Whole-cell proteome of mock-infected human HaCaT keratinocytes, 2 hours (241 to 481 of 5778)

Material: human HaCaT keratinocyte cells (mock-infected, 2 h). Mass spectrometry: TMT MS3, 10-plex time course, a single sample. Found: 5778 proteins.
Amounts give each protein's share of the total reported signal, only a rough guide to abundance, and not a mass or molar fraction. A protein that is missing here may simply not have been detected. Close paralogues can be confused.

Rank	Gene	Abundance (ppm)
241	TES	720
242	RPN1	720
243	VDAC1	720
244	DDX17	710
245	EEA1	710
246	HNRNPA3	710
247	TNKS1BP1	710
248	NONO	710
249	DARS1	710
250	DSTN	710
251	RPL18	700
252	PABPC4	700
253	YARS1	700
254	TOMM70	700
255	RPLP0	690
256	RPL18A	680
257	PSMA1	680
258	HDGF	680
259	GCN1	680
260	AP2B1	680
261	DDB1	680
262	FARSB	680
263	ANXA3	670
264	THBS1	670
265	KARS1	670
266	IFI16	670
267	GDI2	670
268	RPS16	670
269	MSN	670
270	NPM1	670
271	GSPT1	670
272	ITGB1	660
273	ITGA6	660
274	MYBBP1A	660
275	NAMPT	660
276	LASP1	660
277	HYOU1	660
278	ACIN1	660
279	RTCB	650
280	PKP3	650
281	PRPF6	650
282	ACLY	650
283	LTA4H	640
284	GSTP1	640
285	PSMC3	640
286	CCT4	640
287	CAD	640
288	TJP1	640
289	DDX1	640
290	RPL35A	640
291	UBA6	640
292	PGAM1	630
293	IGF2BP3	630
294	DDX3X	630
295	EGFR	630
296	VDAC2	630
297	LAMC2	630
298	PSAT1	630
299	PDCD6IP	630
300	PPA1	630
301	PSME1	630
302	ABCE1	630
303	CCT7	620
304	TPM3	620
305	POLR2A	620
306	RPL23A	620
307	DNAJA2	620
308	MDH1	610
309	RPL9	610
310	RPS7	610
311	RPL29	610
312	GARS1	610
313	SVIL	610
314	RPL12	610
315	LAD1	610
316	EIF4B	600
317	EIF2A	600
318	GMPS	600
319	RPL13	600
320	CHORDC1	600
321	ATIC	600
322	EIF2S3	590
323	RPS27A	590
324	CACYBP	590
325	COPG1	590
326	SYNCRIP	590
327	TRAP1	590
328	RPL21	590
329	IARS1	590
330	TPT1	590
331	LRRFIP1	580
332	RPA1	580
333	DDX39B	580
334	PRMT1	580
335	NUP214	580
336	ANLN	570
337	SLC25A5	570
338	HK1	570
339	OPA1	570
340	HUWE1	570
341	GOLGA4	570
342	SLC25A24	570
343	MARCKS	570
344	HSPB1	570
345	PSMA7	560
346	SERPINB2	560
347	SCEL	560
348	PPP2R1A	560
349	HNRNPL	560
350	NUP153	560
351	RPL10A	550
352	MYL6	550
353	PRDX5	550
354	PGK2	550
355	TNPO1	550
356	UBR4	550
357	DEK	550
358	BCLAF1	550
359	LRRC59	550
360	CNOT1	540
361	SPAG9	540
362	LAMA3	540
363	EPB41L1	540
364	RPLP2	540
365	TOP2B	540
366	RPS4X	540
367	YWHAB	540
368	OLA1	540
369	IDH1	540
370	RANGAP1	540
371	GSN	540
372	NNT	540
373	NSUN2	530
374	RBBP7	530
375	RIF1	530
376	USP7	530
377	EIF3D	530
378	NOP2	530
379	GTF2I	530
380	PDS5B	530
381	MTA2	530
382	TPM4	530
383	ITGB4	530
384	SNW1	530
385	HP1BP3	530
386	PSMA3	530
387	NAT10	520
388	ACTBL2	520
389	CNDP2	520
390	PSMD12	520
391	COPB1	520
392	SERPINH1	520
393	CDC37	520
394	LDHB	520
395	PRPF19	510
396	MYO1E	510
397	ST13	510
398	PRDX2	510
399	SSRP1	510
400	CLIP1	510
401	EIF4A2	510
402	NIBAN2	510
403	XPO1	510
404	PUM3	510
405	RPS15A	510
406	ALDH1A3	510
407	PRDX6	510
408	KIF11	510
409	EIF3I	510
410	RPS17	500
411	PRPF3	500
412	DDX18	500
413	UPF1	500
414	ITGA2	500
415	MCM7	500
416	DHX15	500
417	EIF4A3	500
418	LAMB3	500
419	SUCLA2	500
420	MCM4	500
421	CKMT1A	500
422	WBP11	500
423	DNAJB1	500
424	UTP14A	500
425	RPL15	490
426	TFAM	490
427	CRYBG1	490
428	RECQL	490
429	RPL17	490
430	RPL10	490
431	KLC1	490
432	ROCK2	490
433	SUPT6H	490
434	PNPT1	490
435	MYO1C	480
436	ANXA2	480
437	IPO5	480
438	SEPTIN7	480
439	PTGES3	480
440	CCAR2	480
441	ROCK1	480
442	NHERF1	480
443	FUBP1	480
444	RPS12	480
445	MARS1	480
446	PPP1R12A	480
447	RPL8	480
448	UBTF	470
449	PAFAH1B1	470
450	RDX	470
451	SNRPD2	470
452	SET	470
453	AK2	470
454	PSMD11	470
455	HNRNPA1	470
456	DKC1	470
457	CARS1	470
458	UBA2	470
459	KIF4A	460
460	PAICS	460
461	QARS1	460
462	CDH1	460
463	MCM5	460
464	RRP12	460
465	GLOD4	460
466	SWAP70	460
467	RPS19	450
468	S100A2	450
469	KHDRBS1	450
470	ALDH9A1	450
471	EEF1B2	450
472	NOP56	450
473	PHB2	450
474	ADH5	450
475	TRIM25	450
476	VAPB	450
477	TP53BP1	450
478	CSRP1	450
479	S100A10	450
480	RPL30	450
481	LARP1	450